## Akt3 – RAC-gamma serine/threonine-protein kinase, Rattus norvegicus

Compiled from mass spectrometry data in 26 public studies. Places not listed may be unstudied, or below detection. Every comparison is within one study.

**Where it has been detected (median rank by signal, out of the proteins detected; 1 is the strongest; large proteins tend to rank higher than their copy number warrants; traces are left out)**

  cerebellar white matter  rank 880 of 4900 (1 study)
  cerebellum molecular layer  rank 1300 of 5100 (1 study)
  lateral septum  rank 1200 of 3800 (1 study)
  medial prefrontal cortex  rank 1900 of 4500 (1 study)
  brain  rank 1700 of 3400 (6 studies, 1300 to 2800)
  medial amygdala  rank 2000 of 4500 (1 study)
  neurointermediate lobe of pituitary  rank 2700 of 7800 (1 study)
  hippocampus  rank 2300 of 5200 (6 studies, 1400 to 3400)
  nucleus accumbens  rank 2500 of 5900 (2 studies, 2200 to 2800)
  frontal cortex  rank 2600 of 5800 (2 studies, 2300 to 2900)
  spinal cord  rank 3200 of 6200 (3 studies, 2300 to 3400)
  bone marrow mesenchymal stromal cells  rank 4000 of 7300 (1 study)
  cortical neurons  rank 3300 of 4700 (1 study)
  INS-1E cells  rank 5500 of 10000 (1 study)

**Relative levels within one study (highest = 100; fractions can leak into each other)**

  fractions of INS-1E cells: cytoplasm 100, whole 36

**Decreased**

  lungs of neonatal rats | bronchopulmonary dysplasia model with vehicle vs sham | quantified only in Sham (n=6)

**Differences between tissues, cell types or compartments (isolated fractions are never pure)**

  Rattus norvegicus INS-1E cells | cytoplasm vs total lysate | 2.1× higher (n=3)